## gltX Glutamate--tRNA ligase, Bacillus subtilis [P22250]

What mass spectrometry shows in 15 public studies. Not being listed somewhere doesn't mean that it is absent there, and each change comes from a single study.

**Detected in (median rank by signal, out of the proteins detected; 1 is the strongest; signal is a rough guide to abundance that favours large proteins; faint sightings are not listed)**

• spores and germinating cells — no. 110 of 1500 (1 study)
• spores — no. 140 of 1500 (2 studies, 110 to 170)
• cultured cells — no. 180 of 1600 (9 studies, middle half 160 to 230)
• pellicle biofilm — no. 250 of 2500 (1 study)

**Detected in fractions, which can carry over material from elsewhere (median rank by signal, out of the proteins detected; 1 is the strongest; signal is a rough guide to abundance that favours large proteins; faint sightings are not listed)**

• cultured cells, soluble fraction — no. 140 of 1700 (1 study)
• cultured cells, cytosol — no. 170 of 930 (2 studies, 150 to 190)